== LOC123161869 FAD/NAD(P)-binding domain-containing protein in Triticum aestivum ==

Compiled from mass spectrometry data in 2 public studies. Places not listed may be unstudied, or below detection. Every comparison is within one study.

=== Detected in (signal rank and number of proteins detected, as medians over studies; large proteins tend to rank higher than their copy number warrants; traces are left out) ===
* root [no. 580 of 6100 (1 study)]
* leaf [no. 2400 of 4100 (1 study)]

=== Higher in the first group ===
* drought (20% PEG-6000, 8 days) vs control, in leaves of hydroponically grown wheat seedlings (cultivar Leningradskaya 6): 1.4-fold (n=3)